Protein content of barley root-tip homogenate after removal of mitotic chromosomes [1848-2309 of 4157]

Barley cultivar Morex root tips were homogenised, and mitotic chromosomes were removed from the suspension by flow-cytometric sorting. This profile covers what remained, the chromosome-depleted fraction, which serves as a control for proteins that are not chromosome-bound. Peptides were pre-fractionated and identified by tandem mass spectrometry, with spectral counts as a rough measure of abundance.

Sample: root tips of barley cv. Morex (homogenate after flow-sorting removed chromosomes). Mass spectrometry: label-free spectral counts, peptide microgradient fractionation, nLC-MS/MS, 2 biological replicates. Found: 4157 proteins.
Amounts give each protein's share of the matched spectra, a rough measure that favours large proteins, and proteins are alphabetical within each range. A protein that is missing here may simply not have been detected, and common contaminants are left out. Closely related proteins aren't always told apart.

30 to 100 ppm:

| id | protein |
| --- | --- |
| A0A287E246 | Uncharacterized protein |
| A0A287E289 | Uncharacterized protein |
| A0A287E2Q1 | Uncharacterized protein |
| A0A287E2Q4 | Uncharacterized protein |
| A0A287E2Q8 | Uncharacterized protein |
| A0A287E2R4 | Uncharacterized protein |
| A0A287E3P8 | Uncharacterized protein |
| A0A287E3Q0 | Uncharacterized protein |
| A0A287E3Q3 | Uncharacterized protein |
| A0A287E3Q4 | Uncharacterized protein |
| A0A287E4Z8 | Uncharacterized protein |
| A0A287E9A2 | Uncharacterized protein |
| A0A287E9A7 | Uncharacterized protein |
| A0A287E9C5 | Uncharacterized protein |
| A0A287EUU6 | Uncharacterized protein |
| A0A287EVK3 | AIG1-type G domain-containing protein |
| A0A287EVM0 | AIG1-type G domain-containing protein |
| A0A287EXJ0 | Dihydrolipoyl dehydrogenase |
| A0A287EZR6 | FACT complex subunit SSRP1 |
| A0A287EZU1 | FACT complex subunit SSRP1 |
| A0A287F5Z7 | Gln-synt_C domain-containing protein |
| A0A287F8Q5 | Glutamine amidotransferase type-1 domain-containing protein |
| A0A287F8R0 | Glutamine amidotransferase type-1 domain-containing protein |
| A0A287F8R6 | Glutamine amidotransferase type-1 domain-containing protein |
| A0A287F8R9 | Glutamine amidotransferase type-1 domain-containing protein |
| A0A287F8S0 | Glutamine amidotransferase type-1 domain-containing protein |
| A0A287F8T4 | Glutamine amidotransferase type-1 domain-containing protein |
| A0A287F8U3 | Glutamine amidotransferase type-1 domain-containing protein |
| A0A287FBW2 | BRO1 domain-containing protein |
| A0A287FBW7 | BRO1 domain-containing protein |
| A0A287FBX9 | BRO1 domain-containing protein |
| A0A287FBZ5 | BRO1 domain-containing protein |
| A0A287FE22 | Uncharacterized protein |
| A0A287FE26 | Uncharacterized protein |
| A0A287FE34 | Uncharacterized protein |
| A0A287FE40 | Uncharacterized protein |
| A0A287FJV4 | Uncharacterized protein |
| A0A287FJV7 | Uncharacterized protein |
| A0A287FJW4 | Uncharacterized protein |
| A0A287FJW7 | Uncharacterized protein |
| A0A287FJX8 | Uncharacterized protein |
| A0A287FJY8 | Uncharacterized protein |
| A0A287FJZ8 | Uncharacterized protein |
| A0A287FNA4 | Pyruvate kinase |
| A0A287G054 | Uncharacterized protein |
| A0A287G292 | TPT domain-containing protein |
| A0A287G297 | TPT domain-containing protein |
| A0A287G2A1 | TPT domain-containing protein |
| A0A287G2A2 | TPT domain-containing protein |
| A0A287G2A5 | TPT domain-containing protein |
| A0A287G8Z0 | Uncharacterized protein |
| A0A287G906 | Aminotran_1_2 domain-containing protein |
| A0A287GAT1 | Uncharacterized protein |
| A0A287GAV8 | Uncharacterized protein |
| A0A287GBG3 | Proline iminopeptidase |
| A0A287GCS0 | Signal recognition particle 54 kDa protein |
| A0A287GCS4 | Signal recognition particle 54 kDa protein |
| A0A287GH91 | Uncharacterized protein |
| A0A287GS57 | CTP synthase |
| A0A287GS94 | CTP synthase |
| A0A287GSA8 | CTP synthase |
| A0A287GSD3 | CTP synthase |
| A0A287GSF3 | CTP synthase |
| A0A287GTD1 | HABP4_PAI-RBP1 domain-containing protein |
| A0A287GTP7 | AAA domain-containing protein |
| A0A287GTS6 | AAA domain-containing protein |
| A0A287GTU9 | AAA domain-containing protein |
| A0A287GTV5 | AAA domain-containing protein |
| A0A287GUL5 | Nucleoside diphosphate kinase |
| A0A287GUR8 | Cysteine synthase |
| A0A287GVL3 | Uncharacterized protein |
| A0A287GVN0 | Uncharacterized protein |
| A0A287H089 | Uncharacterized protein |
| A0A287H0A8 | Methyltransf_11 domain-containing protein |
| A0A287H0C1 | Methyltransf_11 domain-containing protein |
| A0A287H0D3 | Uncharacterized protein |
| A0A287H0D6 | Uncharacterized protein |
| A0A287H0E1 | Uncharacterized protein |
| A0A287H0G4 | Uncharacterized protein |
| A0A287H0H0 | Uncharacterized protein |
| A0A287H0H5 | Uncharacterized protein |
| A0A287H0J9 | Uncharacterized protein |
| A0A287H0K7 | Uncharacterized protein |
| A0A287H0L0 | Uncharacterized protein |
| A0A287H3U0 | Tr-type G domain-containing protein |
| A0A287H3Z8 | Tr-type G domain-containing protein |
| A0A287H404 | Tr-type G domain-containing protein |
| A0A287H6X4 | DAHP_synth_1 domain-containing protein |
| A0A287H6X9 | DAHP_synth_1 domain-containing protein |
| A0A287H6Z5 | DAHP_synth_1 domain-containing protein |
| A0A287H700 | DAHP_synth_1 domain-containing protein |
| A0A287H743 | DAHP_synth_1 domain-containing protein |
| A0A287H766 | DAHP_synth_1 domain-containing protein |
| A0A287HJE6 | MHD domain-containing protein |
| A0A287HN35 | Uncharacterized protein |
| A0A287HRA2 | Uncharacterized protein |
| A0A287HRA7 | Uncharacterized protein |
| A0A287HRC7 | Uncharacterized protein |
| A0A287HRD2 | Uncharacterized protein |
| A0A287HRD7 | Uncharacterized protein |
| A0A287HRE2 | Uncharacterized protein |
| A0A287HRK3 | Uncharacterized protein |
| A0A287HRM0 | Uncharacterized protein |
| A0A287HRN0 | Uncharacterized protein |
| A0A287HRN1 | Uncharacterized protein |
| A0A287HRN3 | Uncharacterized protein |
| A0A287HRN4 | Uncharacterized protein |
| A0A287HRP8 | Uncharacterized protein |
| A0A287HTW2 | NTF2 domain-containing protein |
| A0A287HTX4 | NTF2 domain-containing protein |
| A0A287HZ31 | Pyruvate kinase |
| A0A287HZF5 | Pyruvate kinase |
| A0A287I1I3 | Helicase ATP-binding domain-containing protein |
| A0A287I1J3 | Helicase ATP-binding domain-containing protein |
| A0A287I1J4 | Helicase ATP-binding domain-containing protein |
| A0A287I1K3 | Helicase ATP-binding domain-containing protein |
| A0A287I1M0 | Helicase ATP-binding domain-containing protein |
| A0A287I1R2 | Helicase ATP-binding domain-containing protein |
| A0A287I1R5 | Helicase ATP-binding domain-containing protein |
| A0A287I1S1 | Helicase ATP-binding domain-containing protein |
| A0A287I1S7 | Helicase ATP-binding domain-containing protein |
| A0A287I1W1 | Helicase ATP-binding domain-containing protein |
| A0A287I5I6 | Succinate dehydrogenase [ubiquinone] flavoprotein subunit mitochondrial |
| A0A287I5M0 | Succinate dehydrogenase [ubiquinone] flavoprotein subunit mitochondrial |
| A0A287I5N9 | Succinate dehydrogenase [ubiquinone] flavoprotein subunit mitochondrial |
| A0A287I5P8 | Succinate dehydrogenase [ubiquinone] flavoprotein subunit mitochondrial |
| A0A287I5V4 | Succinate dehydrogenase [ubiquinone] flavoprotein subunit mitochondrial |
| A0A287IB96 | Acyl-[acyl-carrier-protein] desaturase |
| A0A287IBA0 | Acyl-[acyl-carrier-protein] desaturase |
| A0A287IBA8 | Acyl-[acyl-carrier-protein] desaturase |
| A0A287IBC9 | Acyl-[acyl-carrier-protein] desaturase |
| A0A287IBG4 | Acyl-[acyl-carrier-protein] desaturase |
| A0A287IBG7 | Acyl-[acyl-carrier-protein] desaturase |
| A0A287ICC8 | Transket_pyr domain-containing protein |
| A0A287IF50 | Uncharacterized protein |
| A0A287J0L8 | AAA domain-containing protein |
| A0A287J0S4 | AAA domain-containing protein |
| A0A287J0S9 | AAA domain-containing protein |
| A0A287J0W8 | AAA domain-containing protein |
| A0A287J456 | Uncharacterized protein |
| A0A287J4C7 | Uncharacterized protein |
| A0A287J4E7 | Uncharacterized protein |
| A0A287J4F6 | Uncharacterized protein |
| A0A287JFT0 | Glutamine synthetase |
| A0A287JFY0 | Glutamine synthetase |
| A0A287JL94 | Superoxide dismutase |
| A0A287JNN1 | Uncharacterized protein |
| A0A287JPW5 | Uncharacterized protein |
| A0A287JQ07 | Uncharacterized protein |
| A0A287JQ65 | Uncharacterized protein |
| A0A287JQ94 | Uncharacterized protein |
| A0A287JT45 | Peroxidase |
| A0A287JT61 | Peroxidase |
| A0A287JXL1 | Peptidase_S9 domain-containing protein |
| A0A287KCA2 | Malic enzyme |
| A0A287KCF4 | Malic enzyme |
| A0A287KCI0 | Malic enzyme |
| A0A287KSJ9 | HTH La-type RNA-binding domain-containing protein |
| A0A287KSK2 | HTH La-type RNA-binding domain-containing protein |
| A0A287KSL1 | Uncharacterized protein |
| A0A287KSM0 | HTH La-type RNA-binding domain-containing protein |
| A0A287KSM7 | HTH La-type RNA-binding domain-containing protein |
| A0A287KSN1 | HTH La-type RNA-binding domain-containing protein |
| A0A287KSN7 | HTH La-type RNA-binding domain-containing protein |
| A0A287KSN9 | Uncharacterized protein |
| A0A287KSP5 | HTH La-type RNA-binding domain-containing protein |
| A0A287KST5 | Uncharacterized protein |
| A0A287KST6 | Uncharacterized protein |
| A0A287KSU2 | Uncharacterized protein |
| A0A287KWN7 | Uncharacterized protein |
| A0A287KWP4 | Uncharacterized protein |
| A0A287KWP9 | Uncharacterized protein |
| A0A287KWQ3 | Uncharacterized protein |
| A0A287KXJ7 | Uncharacterized protein |
| A0A287L367 | Uncharacterized protein |
| A0A287L5S7 | Importin N-terminal domain-containing protein |
| A0A287L8D4 | Uncharacterized protein |
| A0A287L8D6 | Uncharacterized protein |
| A0A287LHF7 | HABP4_PAI-RBP1 domain-containing protein |
| A0A287LLS5 | Tr-type G domain-containing protein |
| A0A287M8F3 | Signal recognition particle subunit SRP72 |
| A0A287MBI6 | AP-4 complex subunit epsilon |
| A0A287MHW4 | Peptidase A1 domain-containing protein |
| A0A287MJ37 | S-formylglutathione hydrolase |
| A0A287MKT2 | Pyrroline-5-carboxylate reductase |
| A0A287MKX7 | Uncharacterized protein |
| A0A287MKY2 | Uncharacterized protein |
| A0A287MKY3 | Uncharacterized protein |
| A0A287MKY5 | Uncharacterized protein |
| A0A287MKY6 | Uncharacterized protein |
| A0A287MKY7 | Uncharacterized protein |
| A0A287MKY9 | Uncharacterized protein |
| A0A287MKZ0 | Uncharacterized protein |
| A0A287MKZ1 | Uncharacterized protein |
| A0A287MKZ3 | Uncharacterized protein |
| A0A287MKZ4 | Uncharacterized protein |
| A0A287MKZ5 | Uncharacterized protein |
| A0A287MKZ6 | Uncharacterized protein |
| A0A287MLU4 | Uncharacterized protein |
| A0A287MLV9 | HP domain-containing protein |
| A0A287MLW7 | Uncharacterized protein |
| A0A287MLX2 | Uncharacterized protein |
| A0A287MRY6 | HP domain-containing protein |
| A0A287MS29 | HP domain-containing protein |
| A0A287MTZ1 | Uncharacterized protein |
| A0A287N3A5 | CASP_C domain-containing protein |
| A0A287NAM9 | Semialdhyde_dh domain-containing protein |
| A0A287ND93 | Uncharacterized protein |
| A0A287NDD5 | Uncharacterized protein |
| A0A287NDF5 | Uncharacterized protein |
| A0A287NT27 | W2 domain-containing protein |
| A0A287NTU8 | Uncharacterized protein |
| A0A287NYM9 | Uncharacterized protein |
| A0A287NYN3 | Uncharacterized protein |
| A0A287NYS4 | MIF4G domain-containing protein |
| A0A287NZ18 | MIF4G domain-containing protein |
| A0A287NZM5 | MIF4G domain-containing protein |
| A0A287P0V3 | EGF_CA domain-containing protein |
| A0A287P113 | Uncharacterized protein |
| A0A287P3X4 | WD_REPEATS_REGION domain-containing protein |
| A0A287P3Y0 | WD_REPEATS_REGION domain-containing protein |
| A0A287P432 | WD_REPEATS_REGION domain-containing protein |
| A0A287P4C3 | WD_REPEATS_REGION domain-containing protein |
| A0A287P4M1 | S1 motif domain-containing protein |
| A0A287P559 | WD_REPEATS_REGION domain-containing protein |
| A0A287P5V6 | S1 motif domain-containing protein |
| A0A287P9C5 | Bac_surface_Ag domain-containing protein |
| A0A287PA36 | Bac_surface_Ag domain-containing protein |
| A0A287PAY7 | Imidazole glycerol phosphate synthase hisHF |
| A0A287PBF6 | Imidazole glycerol phosphate synthase hisHF |
| A0A287PC49 | Imidazole glycerol phosphate synthase hisHF |
| A0A287PC54 | Imidazole glycerol phosphate synthase hisHF |
| A0A287PDA9 | Glutamate decarboxylase |
| A0A287PDD9 | Glutamate decarboxylase |
| A0A287PEG1 | Glutamate decarboxylase |
| A0A287PF97 | Uncharacterized protein |
| A0A287PFD2 | Uncharacterized protein |
| A0A287PKJ3 | PCI domain-containing protein |
| A0A287PLC9 | Uncharacterized protein |
| A0A287PM94 | YTH domain-containing protein |
| A0A287PMB9 | YTH domain-containing protein |
| A0A287PMG1 | YTH domain-containing protein |
| A0A287PMH1 | YTH domain-containing protein |
| A0A287PMI9 | YTH domain-containing protein |
| A0A287PMK0 | YTH domain-containing protein |
| A0A287PNH9 | Alba domain-containing protein |
| A0A287PNL2 | Alba domain-containing protein |
| A0A287PNQ5 | Alba domain-containing protein |
| A0A287PNS4 | Alba domain-containing protein |
| A0A287PNS8 | Alba domain-containing protein |
| A0A287PPL0 | Uncharacterized protein |
| A0A287PPN4 | Alba domain-containing protein |
| A0A287PPT0 | Uncharacterized protein |
| A0A287PPT5 | Uncharacterized protein |
| A0A287PQQ8 | Uncharacterized protein |
| A0A287PRK3 | Uncharacterized protein |
| A0A287PST3 | Uncharacterized protein |
| A0A287PSU1 | Uncharacterized protein |
| A0A287PSV7 | Uncharacterized protein |
| A0A287PZ80 | PCI domain-containing protein |
| A0A287PZC3 | PCI domain-containing protein |
| A0A287PZC4 | PCI domain-containing protein |
| A0A287Q015 | PCI domain-containing protein |
| A0A287Q0C9 | Uncharacterized protein |
| A0A287Q0D8 | Uncharacterized protein |
| A0A287Q0I9 | Uncharacterized protein |
| A0A287Q0P8 | Uncharacterized protein |
| A0A287Q0S9 | Uncharacterized protein |
| A0A287Q0Y2 | Uncharacterized protein |
| A0A287Q5K9 | Uncharacterized protein |
| A0A287Q5L0 | Uncharacterized protein |
| A0A287Q5M3 | Uncharacterized protein |
| A0A287Q5X8 | Uncharacterized protein |
| A0A287Q697 | Uncharacterized protein |
| A0A287Q768 | Uncharacterized protein |
| A0A287Q774 | Malate dehydrogenase |
| A0A287Q7M1 | Malate dehydrogenase |
| A0A287QD65 | Sulfurtransferase |
| A0A287QPZ3 | Uncharacterized protein |
| A0A287QQF3 | Metalloenzyme domain-containing protein |
| A0A287QRT8 | B5 domain-containing protein |
| A0A287QYW5 | Signal recognition particle subunit SRP68 |
| A0A287R455 | Glutamine amidotransferase type-1 domain-containing protein |
| A0A287R7J8 | AMP-binding domain-containing protein |
| A0A287R7K9 | AMP-binding domain-containing protein |
| A0A287R816 | AMP-binding domain-containing protein |
| A0A287R825 | AMP-binding domain-containing protein |
| A0A287RL62 | WD_REPEATS_REGION domain-containing protein |
| A0A287RUQ0 | Proteasome subunit beta |
| A0A287RZ38 |  |
| A0A287S8X8 | Uncharacterized protein |
| A0A287S8Z0 | Uncharacterized protein |
| A0A287S938 | Uncharacterized protein |
| A0A287S972 | Uncharacterized protein |
| A0A287S978 | Uncharacterized protein |
| A0A287SBC0 | Uncharacterized protein |
| A0A287SBD2 | ATP-sulfurylase domain-containing protein |
| A0A287SBF9 | ATP-sulfurylase domain-containing protein |
| A0A287SM76 | Diphosphomevalonate decarboxylase |
| A0A287SM79 | H15 domain-containing protein |
| A0A287SMB0 | H15 domain-containing protein |
| A0A287SMG1 | H15 domain-containing protein |
| A0A287SMT0 | Thioredoxin |
| A0A287SMT3 | Thioredoxin domain-containing protein |
| A0A287SMY3 | Thioredoxin domain-containing protein |
| A0A287SQE3 | Glycosyltransferase |
| A0A287SQE8 | Glycosyltransferase |
| A0A287SQQ4 | TOP4c domain-containing protein |
| A0A287SQQ9 | TOP4c domain-containing protein |
| A0A287SRN7 | Leuk-A4-hydro_C domain-containing protein |
| A0A287SWF2 | ACB domain-containing protein |
| A0A287TI29 | CPSF_A domain-containing protein |
| A0A287TU59 | Uncharacterized protein |
| A0A287TU66 | Uncharacterized protein |
| A0A287U373 | PHB domain-containing protein |
| A0A287U593 | Peptidyl-prolyl cis-trans isomerase |
| A0A287U5N0 | Uncharacterized protein |
| A0A287U5X1 | Uncharacterized protein |
| A0A287U7C2 | Uncharacterized protein |
| A0A287U7I7 | Uncharacterized protein |
| A0A287U7K7 | Uncharacterized protein |
| A0A287U7R9 | Proline iminopeptidase |
| A0A287U7X4 | Uncharacterized protein |
| A0A287UAZ3 | Phenylalanine ammonia-lyase |
| A0A287UAZ8 | Phenylalanine ammonia-lyase |
| A0A287UB62 | Phenylalanine ammonia-lyase |
| A0A287UCV2 | Uncharacterized protein |
| A0A287UIU9 | DNA topoisomerase 2 |
| A0A287UKI9 | PDZ domain-containing protein |
| A0A287UKW1 | Uncharacterized protein |
| A0A287UM11 | Uncharacterized protein |
| A0A287UN15 | Acetolactate synthase |
| A0A287URA3 | TPR_MLP1_2 domain-containing protein |
| A0A287URB3 | TPR_MLP1_2 domain-containing protein |
| A0A287URD2 | TPR_MLP1_2 domain-containing protein |
| A0A287URE6 | TPR_MLP1_2 domain-containing protein |
| A0A287URF2 | TPR_MLP1_2 domain-containing protein |
| A0A287URF5 | TPR_MLP1_2 domain-containing protein |
| A0A287URT3 | TPR_MLP1_2 domain-containing protein |
| A0A287UU55 | AAA domain-containing protein |
| A0A287UY53 | Uncharacterized protein |
| A0A287UZW6 | Nudix hydrolase domain-containing protein |
| A0A287UZZ0 | Nudix hydrolase domain-containing protein |
| A0A287V156 | Transmembrane 9 superfamily member |
| A0A287V1L8 | Uncharacterized protein |
| A0A287V9C1 | Uncharacterized protein |
| A0A287V9Z2 | GHMP_kinases_C domain-containing protein |
| A0A287VSC6 | Uncharacterized protein |
| A0A287VSV1 | MPN domain-containing protein |
| A0A287VSX5 | MPN domain-containing protein |
| A0A287W0Y4 | Uncharacterized protein |
| A0A287W1E7 | Peptidase_S9 domain-containing protein |
| A0A287W2N7 | C2 domain-containing protein |
| A0A287WBH5 | Uncharacterized protein |
| A0A287WBK1 | Uncharacterized protein |
| A0A287WES4 | Uncharacterized protein |
| A0A287WL31 | Uncharacterized protein |
| A0A287WL35 | Uncharacterized protein |
| A0A287WL38 | Uncharacterized protein |
| A0A287WLB2 | 3-hydroxy-3-methylglutaryl coenzyme A synthase |
| A0A287WLB9 | 3-hydroxy-3-methylglutaryl coenzyme A synthase |
| A0A287WLC6 | 3-hydroxy-3-methylglutaryl coenzyme A synthase |
| A0A287WLD5 | Uncharacterized protein |
| A0A287WLD9 | Uncharacterized protein |
| A0A287WLE3 | 3-hydroxy-3-methylglutaryl coenzyme A synthase |
| A0A287WLK8 | 3-hydroxy-3-methylglutaryl coenzyme A synthase |
| A0A287WTY3 | Predicted protein |
| A0A287WU76 | Predicted protein |
| A0A287WUC0 | Uncharacterized protein |
| A0A287X085 | Uncharacterized protein |
| A0A287X208 | Uncharacterized protein |
| A0A287X227 | Uncharacterized protein |
| A0A287X241 | Uncharacterized protein |
| A0A287X7A5 | Transmembrane 9 superfamily member |
| A0A287XAY6 | AAA domain-containing protein |
| A0A287XB59 | AAA domain-containing protein |
| A0A287XJX7 | Uncharacterized protein |
| A0A287XQD7 | Uncharacterized protein |
| F2CSY5 | Trafficking protein particle complex subunit |
| F2D827 | Predicted protein |
| F2DTC9 | Predicted protein |
| HvTIP1 | Predicted protein |
| LOC123397978 | Predicted protein |
| LOC123398509 | AMP-binding domain-containing protein |
| LOC123398822 | TPR_REGION domain-containing protein |
| LOC123399934 | Predicted protein |
| LOC123401035 | Transmembrane 9 superfamily member |
| LOC123401333 | RNA helicase |
| LOC123401337 | Uncharacterized protein |
| LOC123401703 | Fiber protein Fb15 |
| LOC123401735 | Phenylalanine ammonia-lyase |
| LOC123401909 | Predicted protein |
| LOC123402227 | Predicted protein |
| LOC123404681 | W2 domain-containing protein |
| LOC123406275 | Predicted protein |
| LOC123407213 | Conserved oligomeric Golgi complex subunit 7 |
| LOC123407240 | Predicted protein |
| LOC123407251 | Peptidyl-prolyl cis-trans isomerase |
| LOC123407716 | Haloacid dehalogenase-like hydrolase domain-containing protein 3 |
| LOC123407903 | transaldolase |
| LOC123410078 | Eukaryotic translation initiation factor 4C |
| LOC123410443 | Predicted protein |
| LOC123412578 | DUF7725 domain-containing protein |
| LOC123413457 | Microtubule-associated protein MAP65-1a |
| LOC123413517 | Proteasome subunit beta |
| LOC123424465 | Predicted protein |
| LOC123425799 | Histone H2A |
| LOC123427125 | FACT complex subunit SSRP1 |
| LOC123427606 | 4-aminobutyrate--pyruvate transaminase |
| LOC123430839 | UDP-glucose:glycoprotein glucosyltransferase |
| LOC123430898 | Glutamine amidotransferase type-1 domain-containing protein |
| LOC123432180 | Predicted protein |
| LOC123444163 | Proteasome subunit alpha type |
| LOC123445093 | Signal recognition particle subunit SRP72 |
| LOC123445483 | Pyrroline-5-carboxylate reductase |
| LOC123445657 | Predicted protein |
| LOC123445735 | Soluble inorganic pyrophosphatase |
| LOC123446734 | Glutamate decarboxylase |
| LOC123448704 | EGF_CA domain-containing protein |
| LOC123449571 | alanine--glyoxylate transaminase |
| LOC123449627 | Eukaryotic translation initiation factor 3 subunit K |
| LOC123449792 | Dolichyl-diphosphooligosaccharide--protein glycosyltransferase subunit 1 |
| LOC123451387 | Proteasome subunit beta |
| LOC123451915 | DnaJ homolog subfamily C member 2 |
| LOC123452096 | Predicted protein |
| LOC123452239 | CTP synthase |
| LOC123452368 | Signal recognition particle subunit SRP68 |
| LOC123452521 | Predicted protein |
| LOC123452713 | Predicted protein |
| M0UVN4 | Aminotran_1_2 domain-containing protein |
| M0UZV1 | Uncharacterized protein |
| M0VBA1 | ATP synthase subunit d mitochondrial |
| M0VFE4 | Reticulon-like protein |
| M0VNW9 | Methyltransf_11 domain-containing protein |
| M0VRE1 | Abhydrolase_2 domain-containing protein |
| M0VWU0 | YTH domain-containing protein |
| M0VWU1 | YTH domain-containing protein |
| M0W2V6 | C2 domain-containing protein |
| M0W4Y8 | CTP synthase |
| M0WFU5 | Uncharacterized protein |
| M0X7V3 | Uncharacterized protein |
| M0XA21 | Uncharacterized protein |
| M0XC90 | RRM domain-containing protein |
| M0XD84 | Malate dehydrogenase |
| M0XDX5 | Gln-synt_C domain-containing protein |
| M0XII1 | Peptidyl-prolyl cis-trans isomerase |
| M0XKV7 | Peptidase_S9 domain-containing protein |
| M0XMQ9 | Uncharacterized protein |
| M0XMR0 | Uncharacterized protein |
| M0XQQ8 | Predicted protein |
| M0XT32 | Diphosphomevalonate decarboxylase |
| M0XW33 | Uncharacterized protein |
| M0Y504 | AIG1-type G domain-containing protein |
| M0YES9 | PCI domain-containing protein |
| M0YTH4 | Proline iminopeptidase |
| M0YVX6 | HABP4_PAI-RBP1 domain-containing protein |
| M0Z110 | Uncharacterized protein |
| M0Z170 | Glutamine amidotransferase type-1 domain-containing protein |
| M0Z794 | CPSF_A domain-containing protein |
| M0Z9Y8 | Glutamate--cysteine ligase |
| PFK | ATP-dependent 6-phosphofructokinase |
| rps4 | Ribosomal protein small subunit 4 |